Title: Homo sapiens NOXO1 (NADPH oxidase organizer 1)

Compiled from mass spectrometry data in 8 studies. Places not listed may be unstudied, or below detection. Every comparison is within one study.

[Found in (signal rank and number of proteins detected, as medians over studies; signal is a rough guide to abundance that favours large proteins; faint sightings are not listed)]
- colorectal tumor; #3600 of 10000 (1 study)
- SW1463 cells; #3500 of 8600 (1 study)
- jejunal enteroids; #3300 of 6700 (1 study)
- colon organoids; #3800 of 7500 (1 study)
- MIA PaCa-2 cells; #4300 of 8600 (1 study)
- intestinal organoid monolayers (Homo sapiens with microbial community); #3800 of 6300 (1 study)
- HT-29 cells; #4700 of 9400 (2 studies, 4500 to 4800)
- intestinal organoid monolayers; #3900 of 6300 (1 study)
- colon goblet cells; #4500 of 6800 (1 study)
- LS180 cells; #7300 of 11000 (1 study)

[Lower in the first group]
- basal-out suspension culture vs Matrigel culture, both in differentiation medium for 6 days — human jejunal enteroids derived from adult stem cells — 2.1-fold (n=4)
- apical-out suspension culture vs Matrigel culture, both in differentiation medium for 6 days — human jejunal enteroids derived from adult stem cells — quantified only in Matrigel enteroids (n=4)